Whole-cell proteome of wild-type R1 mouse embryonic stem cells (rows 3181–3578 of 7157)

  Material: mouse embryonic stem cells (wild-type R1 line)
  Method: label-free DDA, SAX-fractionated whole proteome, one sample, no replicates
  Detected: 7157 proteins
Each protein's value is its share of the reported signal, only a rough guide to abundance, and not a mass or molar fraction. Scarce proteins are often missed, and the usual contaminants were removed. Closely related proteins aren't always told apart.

Protein arginine methyltransferase NDUFAF7, mitochondrial (Ndufaf7): 26 ppm; Retroelement silencing factor 1 (Resf1): 26 ppm; Large ribosomal subunit protein mL44 (Mrpl44): 26 ppm; General transcription factor IIIC, polypeptide 3 (Gtf3c3): 26 ppm; Branched-chain alpha-ketoacid dehydrogenase kinase (Bckdk): 26 ppm; Large ribosomal subunit protein uL23m (Mrpl23): 26 ppm; Manganese-dependent ADP-ribose/CDP-alcohol diphosphatase (Adprm): 26 ppm; ADP-ribosylation factor GTPase-activating protein 2 (Arfgap2): 26 ppm; Aminopeptidase B (Rnpep): 26 ppm; Adipocyte plasma membrane-associated protein (Apmap): 26 ppm.
Erlin-1 (Erlin1): 26 ppm; Adenylate kinase 4, mitochondrial (Ak4): 26 ppm; 7SK snRNA methylphosphate capping enzyme (Mepce): 26 ppm; Mediator of RNA polymerase II transcription subunit 1 (Med1): 26 ppm; RISC-loading complex subunit TARBP2 (Tarbp2): 26 ppm; Fidgetin-like protein 1 (Fignl1): 26 ppm; Induced myeloid leukemia cell differentiation protein Mcl-1 homolog (Mcl1): 26 ppm; POU domain, class 2, transcription factor 1 (Pou2f1): 26 ppm; Spindle and centriole-associated protein 1 (Spice1): 26 ppm; Leucine-rich repeat protein SHOC-2 (Shoc2): 26 ppm.
Lysophosphatidylcholine acyltransferase 1 (Lpcat1): 26 ppm; DNA methyltransferase 1-associated protein 1 (Dmap1): 26 ppm; NADH dehydrogenase [ubiquinone] iron-sulfur protein 5 (Ndufs5): 25 ppm; Histone H2A type 1-F (Hist1h2af/Hist1h2ap/Hist1h2ao/…): 25 ppm; Regulator of microtubule dynamics protein 3 (Rmdn3): 25 ppm; Dual specificity mitogen-activated protein kinase kinase 4 (Map2k4): 25 ppm; Spermatogenesis-associated serine-rich protein 2 (Spats2): 25 ppm; Transcription initiation factor TFIID subunit 2 (Taf2): 25 ppm; Histone deacetylase 3 (Hdac3): 25 ppm; HAUS augmin-like complex subunit 5 (Haus5): 25 ppm.
Signal transducing adapter molecule 1 (Stam): 25 ppm; CTP synthase 2 (Ctps2): 25 ppm; General transcription factor 3C polypeptide 2 (Gtf3c2): 25 ppm; Chromodomain-helicase-DNA-binding protein 2 (Chd2): 25 ppm; Phosphatidylinositol 3,4,5-trisphosphate 5-phosphatase 2 (Inppl1): 25 ppm; DCN1-like protein 5 (Dcun1d5): 25 ppm; 45 kDa calcium-binding protein (Sdf4): 25 ppm; Cell division cycle-associated protein 7 (Cdca7): 25 ppm; Dual specificity mitogen-activated protein kinase kinase 3 (Map2k3): 25 ppm; Mitochondrial ornithine transporter 1 (Slc25a15): 25 ppm.
tRNA methyltransferase 10 homolog A (Trmt10a): 25 ppm; LIM and senescent cell antigen-like-containing domain protein 1 (Lims1): 25 ppm; Mitochondrial chaperone BCS1 (Bcs1l): 25 ppm; Sigma non-opioid intracellular receptor 1 (Sigmar1): 25 ppm; Dynactin subunit 3 (Dctn3): 25 ppm; S-adenosyl-L-methionine-dependent tRNA 4-demethylwyosine synthase TYW1 (Tyw1): 25 ppm; MAGUK p55 subfamily member 7 (Mpp7): 25 ppm; Protein Hikeshi (Hikeshi): 25 ppm; Low-density lipoprotein receptor-related protein 2 (Lrp2): 25 ppm; Breast cancer type 2 susceptibility protein homolog (Brca2): 25 ppm.
MORF4 family-associated protein 1 (Mrfap1): 25 ppm; KN motif and ankyrin repeat domain-containing protein 2 (Kank2): 25 ppm; Dehydrogenase/reductase SDR family member 1 (Dhrs1): 25 ppm; Cysteine desulfurase (Nfs1): 25 ppm; Threonylcarbamoyl-AMP synthase (Yrdc): 25 ppm; DNA mismatch repair protein (Msh3): 25 ppm; Protein YIF1B (Yif1b): 25 ppm; AN1-type zinc finger protein 1 (Zfand1): 25 ppm; Growth hormone-regulated TBC protein 1 (Grtp1): 25 ppm; Large ribosomal subunit protein uL16-like (Rpl10l): 25 ppm.
Zinc finger protein 532 (Znf532): 25 ppm; Integrin alpha-5 (Itga5): 25 ppm; Aldehyde dehydrogenase X, mitochondrial (Aldh1b1): 25 ppm; SH2/SH3 adapter protein Nck1 (Nck1): 25 ppm; Focadhesin (Focad): 25 ppm; ER membrane protein complex subunit 3 (Emc3): 25 ppm; Cytochrome b-c1 complex subunit 6, mitochondrial (Uqcrh): 25 ppm; Retinol-binding protein 1 (Rbp1): 25 ppm; [Pyruvate dehydrogenase (acetyl-transferring)] kinase isozyme 3, mitochondrial (Pdk3): 25 ppm; Mitochondrial Rho GTPase 2 (Rhot2): 25 ppm.
Protein lin-7 homolog C (Lin7c): 25 ppm; Neutral amino acid transporter B(0) (Slc1a5): 25 ppm; BEN domain-containing protein 3 (Bend3): 24 ppm; NADH dehydrogenase [ubiquinone] 1 alpha subcomplex subunit 11 (Ndufa11): 24 ppm; Mitotic checkpoint serine/threonine-protein kinase BUB1 (Bub1): 24 ppm; COMM domain-containing protein 8 (Commd8): 24 ppm; Ring finger protein 113A2 (Rnf113a2): 24 ppm; Transforming acidic coiled-coil-containing protein 3 (Tacc3): 24 ppm; Pre-mRNA-splicing factor SYF2 (Syf2): 24 ppm; Intron Large complex component GCFC2 (Gcfc2): 24 ppm.
Mitochondrial import inner membrane translocase subunit TIM16 (Pam16): 24 ppm; Transmembrane protein 11, mitochondrial (Tmem11): 24 ppm; Mediator of RNA polymerase II transcription subunit 4 (Med4): 24 ppm; Mitochondrial fission 1 protein (Fis1): 24 ppm; Serum response factor-binding protein 1 (Srfbp1): 24 ppm; Arginyl-tRNA--protein transferase 1 (Ate1): 24 ppm; Negative elongation factor E (Nelfe): 24 ppm; Transcription factor AP-2 gamma (Tfap2c): 24 ppm; Stearoyl-CoA desaturase 2 (Scd2): 24 ppm; Formin-binding protein 1-like (Fnbp1l): 24 ppm.
FAST kinase domain-containing protein 2, mitochondrial (Fastkd2): 24 ppm; Pre-mRNA-splicing factor 38B (Prpf38b): 24 ppm; Kynurenine--oxoglutarate transaminase 3 (Kyat3): 24 ppm; DNA-directed RNA polymerase II subunit RPB9 (Polr2i): 24 ppm; Cytochrome c oxidase subunit 7A2-like, mitochondrial (Cox7a2l): 24 ppm; U6 snRNA-associated Sm-like protein LSm5 (Lsm5): 24 ppm; ATP-dependent RNA helicase DDX55 (Ddx55): 24 ppm; N-acetylglucosamine-6-phosphate deacetylase (Amdhd2): 24 ppm; Glutamine and serine-rich protein 1 (Qser1): 24 ppm; Hepatocyte growth factor-regulated tyrosine kinase substrate (Hgs): 24 ppm.
Hsp90 co-chaperone Cdc37-like 1 (Cdc37l1): 24 ppm; Meiotic nuclear division protein 1 homolog (Mnd1): 24 ppm; Target of EGR1 protein 1 (Toe1): 24 ppm; AP2-associated protein kinase 1 (Aak1): 24 ppm; 26S proteasome non-ATPase regulatory subunit 9 (Psmd9): 24 ppm; NADH dehydrogenase [ubiquinone] iron-sulfur protein 8, mitochondrial (Ndufs8): 24 ppm; Large ribosomal subunit protein mL62 (Mrpl58): 24 ppm; Cytochrome c oxidase subunit 5B, mitochondrial (Cox5b): 24 ppm; Small ribosomal subunit protein uS3m (Mrps24): 24 ppm; Signal peptidase complex subunit 3 (Spcs3): 24 ppm.
Serine/threonine-protein phosphatase 6 regulatory subunit 1 (Ppp6r1): 24 ppm; Unconventional myosin-VI (Myo6): 24 ppm; mRNA (2'-O-methyladenosine-N(6)-)-methyltransferase (Pcif1): 24 ppm; DNA repair endonuclease XPF (Ercc4): 24 ppm; Endophilin-A1 (Sh3gl2): 24 ppm; Inactive C-alpha-formylglycine-generating enzyme 2 (Sumf2): 24 ppm; Cystathionine beta-synthase (Cbs): 24 ppm; Ufm1-specific protease 2 (Ufsp2): 24 ppm; Conserved oligomeric Golgi complex subunit 8 (Cog8): 24 ppm; Actin-related protein 5 (Actr5): 24 ppm.
E3 SUMO-protein ligase PIAS2 (Pias2): 24 ppm; Very-long-chain (3R)-3-hydroxyacyl-CoA dehydratase 2 (Hacd2): 24 ppm; rRNA N(6)-adenosine-methyltransferase METTL5 (Mettl5): 24 ppm; Proline and serine-rich protein 1 (Proser1): 24 ppm; Carnitine O-palmitoyltransferase 1, liver isoform (Cpt1a): 24 ppm; Nuclear distribution protein nudE homolog 1 (Nde1): 24 ppm; Negative elongation factor A (Nelfa): 24 ppm; Short coiled-coil protein (Scoc): 24 ppm; Mitochondrial fission factor (Mff): 24 ppm; Mitochondrial import inner membrane translocase subunit Tim9 (Timm9): 24 ppm.
Acylamino-acid-releasing enzyme (Apeh): 24 ppm; High mobility group protein 20A (Hmg20a): 24 ppm; H1 histone family, member X (H1f10): 24 ppm; Thioredoxin domain-containing protein 9 (Txndc9): 24 ppm; Signal peptidase complex catalytic subunit SEC11A (Sec11a): 24 ppm; Dystrophin (Dmd): 24 ppm; Ras-related protein R-Ras2 (Rras2): 24 ppm; Rab11 family-interacting protein 1 (Rab11fip1): 24 ppm; Tyrosine-protein phosphatase non-receptor type 12 (Ptpn12): 24 ppm; Cytosolic endo-beta-N-acetylglucosaminidase (Engase): 23 ppm.
Legumain (Lgmn): 23 ppm; Sodium-dependent phosphate transporter 2 (Slc20a2): 23 ppm; Myotubularin-related protein 5 (Sbf1): 23 ppm; Polyglutamine-binding protein 1 (Pqbp1): 23 ppm; Large ribosomal subunit protein bL17m (Mrpl17): 23 ppm; Riboflavin kinase (Rfk): 23 ppm; Queuosine 5'-phosphate N-glycosylase/hydrolase (QNG1): 23 ppm; SIN3-HDAC complex-associated factor (Sinhcaf): 23 ppm; Very-long-chain (3R)-3-hydroxyacyl-CoA dehydratase 3 (Hacd3): 23 ppm; Poly(A) RNA polymerase, mitochondrial (Mtpap): 23 ppm.
TLE family member 5 (Tle5): 23 ppm; 2,4-dienoyl-CoA reductase [(3E)-enoyl-CoA-producing], mitochondrial (Decr1): 23 ppm; Vam6/Vps39-like protein (Vps39): 23 ppm; Transmembrane protein 256 (Tmem256): 23 ppm; Transport and Golgi organization protein 1 homolog (Mia3): 23 ppm; Large ribosomal subunit protein mL41 (Mrpl41): 23 ppm; Large ribosomal subunit protein uL22m (Mrpl22): 23 ppm; Golgin subfamily A member 2 (Golga2): 23 ppm; Histone H1.0 (H1-0): 23 ppm; Coiled-coil domain-containing protein 22 (Ccdc22): 23 ppm.
ATP synthase F(1) complex subunit delta, mitochondrial (Atp5f1d): 23 ppm; CDKN2A-interacting protein (Cdkn2aip): 23 ppm; RalBP1-associated Eps domain-containing protein 1 (Reps1): 23 ppm; Nuclear receptor corepressor 2 (Ncor2): 23 ppm; Gem-associated protein 2 (Gemin2): 23 ppm; Protein Smaug homolog 2 (Samd4b): 23 ppm; MAP kinase-activated protein kinase 3 (Mapkapk3): 23 ppm; Ester hydrolase C11orf54 homolog (Q91V76): 23 ppm; SAP30-binding protein (Sap30bp): 23 ppm; Protein Njmu-R1 (5730455P16Rik): 23 ppm.
Nondiscriminating glutamyl-tRNA synthetase EARS2, mitochondrial (Ears2): 23 ppm; Mediator of RNA polymerase II transcription subunit 27 (Med27): 23 ppm; Centrosomal protein of 131 kDa (Cep131): 23 ppm; Nrf1 protein (Nrf1): 23 ppm; NEDD8-conjugating enzyme UBE2F (Ube2f): 23 ppm; Lysine-specific demethylase 6A (Kdm6a): 23 ppm; Uncharacterized protein C1orf50 homolog (Q5EBG8): 23 ppm; Bifunctional 3'-phosphoadenosine 5'-phosphosulfate synthase 1 (Papss1): 23 ppm; Splicing factor Cactin (Cactin): 23 ppm; Disks large-associated protein 4 (Dlgap4): 23 ppm.
Large ribosomal subunit protein mL50 (Mrpl50): 23 ppm; E3 ubiquitin-protein ligase MYCBP2 (Mycbp2): 23 ppm; Eukaryotic translation initiation factor 4E-binding protein 1 (Eif4ebp1): 23 ppm; Prolyl endopeptidase-like (Prepl): 23 ppm; Small ribosomal subunit protein mS25 (Mrps25): 23 ppm; Trafficking protein particle complex subunit 4 (Trappc4): 23 ppm; Fas apoptotic inhibitory molecule 1 (Faim): 23 ppm; Sickle tail protein (Skt): 23 ppm; Protein IWS1 homolog (Iws1): 23 ppm; Lipoyl synthase, mitochondrial (Lias): 23 ppm.
AT-rich interactive domain-containing protein 4A (Arid4a): 23 ppm; Syntaxin-binding protein 3 (Stxbp3): 23 ppm; Dual specificity protein kinase CLK3 (Clk3): 23 ppm; Folate receptor alpha (Folr1): 23 ppm; Golgin subfamily A member 4 (Golga4): 23 ppm; Vacuolar protein sorting-associated protein 16 homolog (Vps16): 23 ppm; Gamma-adducin (Add3): 23 ppm; NADH dehydrogenase [ubiquinone] 1 beta subcomplex subunit 6 (Ndufb6): 22 ppm; EKC/KEOPS complex subunit Lage3 (Lage3): 22 ppm; Interferon-stimulated 20 kDa exonuclease-like 2 (Isg20l2): 22 ppm.
Plakophilin-4 (Pkp4): 22 ppm; Sister chromatid cohesion protein DCC1 (DSCC1): 22 ppm; Tonsoku-like protein (Tonsl): 22 ppm; Propionyl-CoA carboxylase beta chain, mitochondrial (Pccb): 22 ppm; Maz protein (Maz): 22 ppm; EPM2A-interacting protein 1 (Epm2aip1): 22 ppm; Nuclear ubiquitous casein and cyclin-dependent kinase substrate 1 (Nucks1): 22 ppm; Epidermal growth factor receptor substrate 15 (Eps15): 22 ppm; Bromodomain-containing protein 7 (Brd7): 22 ppm; Glutathione S-transferase theta-2 (Gstt2): 22 ppm.
Transcription factor Sp1 (Sp1): 22 ppm; Ceramide transfer protein (Cert1): 22 ppm; Transcription initiation factor TFIID subunit 1 (Taf1): 22 ppm; Active regulator of SIRT1 (Rps19bp1): 22 ppm; Serine/threonine-protein phosphatase PGAM5, mitochondrial (Pgam5): 22 ppm; Trafficking protein particle complex subunit 3 (Trappc3): 22 ppm; Lysophospholipase-like protein 1 (Lyplal1): 22 ppm; Laminin subunit alpha-5 (Lama5): 22 ppm; TBC1 domain family member 10B (Tbc1d10b): 22 ppm; Protein PAT1 homolog 1 (Patl1): 22 ppm.
DNA-directed RNA polymerases I and III subunit RPAC2 (Polr1d): 22 ppm; CDK5 regulatory subunit-associated protein 2 (Cdk5rap2): 22 ppm; MARCKS-related protein (Marcksl1): 22 ppm; Spermatogenesis- and oogenesis-specific basic helix-loop-helix-containing protein 2 (Sohlh2): 22 ppm; Telomeric repeat-binding factor 2 (Terf2): 22 ppm; Activating signal cointegrator 1 complex subunit 2 (Ascc2): 22 ppm; Serine/threonine-protein kinase greatwall (Mastl): 22 ppm; GPN-loop GTPase 2 (Gpn2): 22 ppm; SNARE-associated protein Snapin (Snapin): 22 ppm; Dedicator of cytokinesis protein 5 (Dock5): 22 ppm.
Transmembrane 9 superfamily member 4 (Tm9sf4): 22 ppm; General transcription factor 3C polypeptide 5 (Gtf3c5): 22 ppm; Histone deacetylase complex subunit SAP30 (Sap30): 22 ppm; A-kinase anchor protein 8-like (Akap8l): 22 ppm; Large ribosomal subunit protein mL64 (Gadd45gip1): 22 ppm; Propionyl-CoA carboxylase alpha chain, mitochondrial (Pcca): 22 ppm; 5'-AMP-activated protein kinase subunit beta-1 (Prkab1): 22 ppm; Charged multivesicular body protein 4b (Chmp4b): 22 ppm; Oxaloacetate tautomerase FAHD1, mitochondrial (Fahd1): 22 ppm; DNA repair and recombination protein RAD54-like (Rad54l): 22 ppm.
Alanyl-tRNA editing protein Aarsd1 (Aarsd1): 22 ppm; Selenocysteine lyase (Scly): 22 ppm; Presenilin-associated rhomboid-like protein, mitochondrial (Parl): 22 ppm; Coronin-7 (Coro7): 22 ppm; tRNA-splicing endonuclease subunit Sen54 (Tsen54): 22 ppm; Ribonuclease 3 (Drosha): 22 ppm; Acyl-CoA dehydrogenase family member 11 (Acad11): 22 ppm; F-box only protein 21 (Fbxo21): 22 ppm; 480-kDa ankyrinG (Ank3): 22 ppm; Sodium-coupled neutral amino acid transporter 4 (Slc38a4): 22 ppm.
Zinc finger CCCH domain-containing protein 13 (Zc3h13): 22 ppm; Centrin-3 (Cetn3): 22 ppm; Large ribosomal subunit protein bL9m (Mrpl9): 22 ppm; Zinc finger protein 62 (Zfp62): 22 ppm; Mitochondrial antiviral-signaling protein (Mavs): 22 ppm; DmX-like protein 1 (Dmxl1): 22 ppm; Annexin A1 (Anxa1): 22 ppm; ATR-interacting protein (Atrip): 22 ppm; Succinate dehydrogenase assembly factor 2, mitochondrial (Sdhaf2): 22 ppm; FYVE, RhoGEF and PH domain-containing protein 1 (Fgd1): 22 ppm.
Capping protein regulator and myosin 1 linker 1 (Carmil1): 22 ppm; Zinc finger protein 292 (Zfp292): 22 ppm; Retinal rod rhodopsin-sensitive cGMP 3',5'-cyclic phosphodiesterase subunit delta (Pde6d): 22 ppm; RNA-binding protein 42 (Rbm42): 22 ppm; Thyroid hormone receptor interactor 11 (Trip11): 22 ppm; Myb-related protein B (Mybl2): 22 ppm; Long-chain fatty acid transport protein 2 (Slc27a2): 22 ppm; Proto-oncogene tyrosine-protein kinase Src (Src): 21 ppm; Beta-arrestin-2 (Arrb2): 21 ppm; Ras-related protein Ral-A (Rala): 21 ppm.
WD repeat and FYVE domain-containing protein 1 (Wdfy1): 21 ppm; Centrin-2 (Cetn2): 21 ppm; UTP--glucose-1-phosphate uridylyltransferase (Ugp2): 21 ppm; Signal transducer and activator of transcription 1 (Stat1): 21 ppm; FUN14 domain-containing protein 2 (Fundc2): 21 ppm; DNA-directed RNA polymerase III subunit RPC4 (Polr3d): 21 ppm; Transcription initiation factor TFIID subunit 10 (Taf10): 21 ppm; GTP-binding protein 10 (Gtpbp10): 21 ppm; TOX high mobility group box family member 4 (Tox4): 21 ppm; Aryl hydrocarbon receptor nuclear translocator (Arnt): 21 ppm.
3-beta-hydroxysteroid-Delta(8),Delta(7)-isomerase (Ebp): 21 ppm; Ribonuclease P protein subunit p38 (Rpp38): 21 ppm; RNA-binding protein 5 (Rbm5): 21 ppm; Signal recognition particle 9 kDa protein (Srp9): 21 ppm; Myb/SANT-like DNA-binding domain-containing protein 2 (Msantd2): 21 ppm; EEF1A lysine methyltransferase 1 (Eef1akmt1): 21 ppm; Platelet-activating factor acetylhydrolase IB subunit alpha2 (Pafah1b2): 21 ppm; Procollagen-lysine,2-oxoglutarate 5-dioxygenase 2 (Plod2): 21 ppm; BLOC-1-related complex subunit 6 (Borcs6): 21 ppm; Protein LSM12 (Lsm12): 21 ppm.
Isoaspartyl peptidase/L-asparaginase (Asrgl1): 21 ppm; Protein farnesyltransferase subunit beta (Fntb): 21 ppm; C-Maf-inducing protein (Cmip): 21 ppm; Nectin-2 (Nectin2): 21 ppm; Adenosine 5'-monophosphoramidase HINT2 (Hint2): 21 ppm; Non-histone chromosomal protein HMG-14 (Hmgn1): 21 ppm; Polyadenylate-binding protein-interacting protein 1 (Paip1): 21 ppm; F-box and leucine-rich repeat protein 18 (Fbxl18): 21 ppm; Transcription initiation factor TFIID subunit 9 (Taf9): 21 ppm; rRNA-processing protein FCF1 homolog (Fcf1): 21 ppm.
TAF5-like RNA polymerase II p300/CBP-associated factor-associated factor 65 kDa subunit 5L (Taf5l): 21 ppm; Band 4.1-like protein 5 (Epb41l5): 21 ppm; PALM2-AKAP2 fusion protein (Pakap): 21 ppm; Vesicle transport protein USE1 (Use1): 21 ppm; Peptidyl-prolyl cis-trans isomerase C (Ppic): 21 ppm; Nonsense-mediated mRNA decay factor SMG5 (Smg5): 21 ppm; Flt3-interacting zinc finger protein 1 (Fiz1): 21 ppm; V-type proton ATPase 116 kDa subunit a 1 (Atp6v0a1): 21 ppm; N-terminal amino-acid N(alpha)-acetyltransferase NatA (Naa12): 21 ppm; NF-kappa-B-repressing factor (Nkrf): 21 ppm.
Coiled-coil-helix-coiled-coil-helix domain-containing protein 5 (Chchd5): 21 ppm; Large ribosomal subunit protein bL21m (Mrpl21): 21 ppm; Ran-binding protein 17 (Ranbp17): 21 ppm; E3 ubiquitin-protein ligase RNF31 (Rnf31): 21 ppm; Mitogen-activated protein kinase (Mapk9): 21 ppm; Putative lipid scramblase CLPTM1 (Clptm1): 21 ppm; Origin recognition complex subunit 6 (Orc6): 21 ppm; Putative ATP-dependent RNA helicase TDRD12 (Tdrd12): 21 ppm; Exocyst complex component 6B (Exoc6b): 21 ppm; Nucleolus and neural progenitor protein (Nepro): 21 ppm.
F-box/WD repeat-containing protein 8 (Fbxw8): 21 ppm; Zinc finger MYM-type protein 3 (Zmym3): 21 ppm; Frataxin, mitochondrial (Fxn): 21 ppm; Peptidyl-prolyl cis-trans isomerase F, mitochondrial (Ppif): 21 ppm; Sorting nexin-9 (Snx9): 21 ppm; U6 snRNA-associated Sm-like protein LSm3 (Lsm3): 21 ppm; Glycogen [starch] synthase, muscle (Gys1): 21 ppm; Inositol 1,4,5-trisphosphate-gated calcium channel ITPR3 (Itpr3): 21 ppm; Snf2-related CREBBP activator protein (Srcap): 20 ppm; Nuclear receptor corepressor 1 (Ncor1): 20 ppm.
Golgin subfamily A member 5 (Golga5): 20 ppm; Apoptotic protease-activating factor 1 (Apaf1): 20 ppm; Centrosomal protein 192 (Cep192): 20 ppm; Disabled homolog 2-interacting protein (Dab2ip): 20 ppm; Tetratricopeptide repeat protein 33 (Ttc33): 20 ppm; TSC22 domain family protein 1 (Tsc22d1): 20 ppm; Steroid receptor RNA activator 1 (Sra1): 20 ppm; Cyclin-L2 (Ccnl2): 20 ppm; Esterase OVCA2 (Ovca2): 20 ppm; Protein HGH1 homolog (Hgh1): 20 ppm.
Bone marrow stromal antigen 2 (Bst2): 20 ppm; Alpha-catulin (Ctnnal1): 20 ppm; DNA polymerase beta (Polb): 20 ppm; Delta(3,5)-Delta(2,4)-dienoyl-CoA isomerase, mitochondrial (Ech1): 20 ppm; Probable helicase senataxin (Setx): 20 ppm; 3-oxoacyl-[acyl-carrier-protein] reductase (Cbr4): 20 ppm; Protein sel-1 homolog 1 (Sel1l): 20 ppm; Ribosome biogenesis protein NSA2 homolog (Nsa2): 20 ppm; Isoamyl acetate-hydrolyzing esterase 1 homolog (Iah1): 20 ppm; Chromatin-remodeling ATPase INO80 (Ino80): 20 ppm.
ATP-dependent DNA helicase DDX11 (Ddx11): 20 ppm; Galactose mutarotase (Galm): 20 ppm; tRNA-dihydrouridine(20) synthase [NAD(P)+]-like (Dus2): 20 ppm; Splicing factor C9orf78 homolog (Q3TQI7): 20 ppm; Neuron navigator 1 (Nav1): 20 ppm; E3 ubiquitin-protein ligase BRE1B (Rnf40): 20 ppm; Exocyst complex component 7 (Exoc7): 20 ppm; Glucocorticoid modulatory element-binding protein 1 (Gmeb1): 20 ppm; F-box only protein 6 (Fbxo6): 20 ppm; Helicase-like transcription factor (Hltf): 20 ppm.
Prolyl 3-hydroxylase 1 (P3h1): 20 ppm; Cullin-7 (Cul7): 20 ppm; SKA complex subunit 2 (Ska2): 20 ppm; Large ribosomal subunit protein uL24m (Mrpl24): 20 ppm; Carnitine O-palmitoyltransferase 2, mitochondrial (Cpt2): 20 ppm; Nonsense-mediated mRNA decay factor SMG9 (Smg9): 20 ppm; Serine/threonine-protein kinase PAK 1 (Pak1): 20 ppm; Major facilitator superfamily domain-containing protein 10 (Mfsd10): 20 ppm; Slc35a4: 20 ppm; Nidogen-1 (Nid1): 20 ppm.
Netrin-1 (Ntn1): 20 ppm; Lysophospholipid acyltransferase 5 (Lpcat3): 20 ppm; Breast cancer metastasis-suppressor 1-like protein (Brms1l): 20 ppm; Leucine-rich repeat-containing protein 34 (Lrrc34): 20 ppm; Large ribosomal subunit protein mL54 (Mrpl54): 20 ppm; Ubiquitin-conjugating enzyme E2 H (Ube2h): 20 ppm; Vacuolar protein sorting-associated protein 51 homolog (Vps51): 20 ppm; Interferon-related developmental regulator 1 (Ifrd1): 20 ppm; N(G),N(G)-dimethylarginine dimethylaminohydrolase 1 (Ddah1): 20 ppm; NADPH-dependent diflavin oxidoreductase 1 (Ndor1): 20 ppm.
E3 ubiquitin-protein ligase KCMF1 (Kcmf1): 20 ppm; Deoxycytidine kinase (Dck): 20 ppm; Replication termination factor 2 (Rtf2): 20 ppm; N-acetyltransferase ESCO2 (Esco2): 20 ppm; Solute carrier family 35 member F2 (Slc35f2): 20 ppm; Endoplasmic reticulum junction formation protein lunapark (Lnpk): 20 ppm; Mitochondrial intermediate peptidase (Mipep): 20 ppm; Leukocyte receptor cluster member 8 homolog (Leng8): 20 ppm; Enoyl-CoA hydratase domain-containing protein 2, mitochondrial (Echdc2): 20 ppm; Non-structural maintenance of chromosomes element 1 homolog (Nsmce1): 20 ppm.
Serine protease HTRA2, mitochondrial (Htra2): 20 ppm; C430048L16Rik protein (Rbm12b2): 20 ppm; Zinc finger protein 568 (Znf568): 20 ppm; Melanoregulin (Mreg): 19 ppm; Neuroblastoma amplified sequence (Nbas): 19 ppm; Sequestosome-1 (Sqstm1): 19 ppm; Ras-related protein Rab-21 (Rab21): 19 ppm; Interferon-inducible double-stranded RNA-dependent protein kinase activator A (Prkra): 19 ppm.